# apool, MICOS complex subunit, Danio rerio

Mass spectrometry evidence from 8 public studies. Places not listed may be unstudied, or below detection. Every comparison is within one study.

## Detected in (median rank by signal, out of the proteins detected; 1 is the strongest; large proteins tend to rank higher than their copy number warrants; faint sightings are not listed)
• ventricle | no. 560 of 5000 (1 study)
• atrium | no. 780 of 5300 (1 study)
• heart | no. 510 of 1200 (1 study)
• liver | no. 1100 of 5200 (1 study)
• larval trunk | no. 1700 of 5700 (1 study)
• larva | no. 2000 of 6000 (1 study)
• sperm | no. 1900 of 4700 (1 study)
• PAC2 cells | no. 2600 of 6400 (1 study)

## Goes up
• bbs1 knockout vs wild type — whole eyes of adult zebrafish — quantified only in bbs1 knockout (n=4)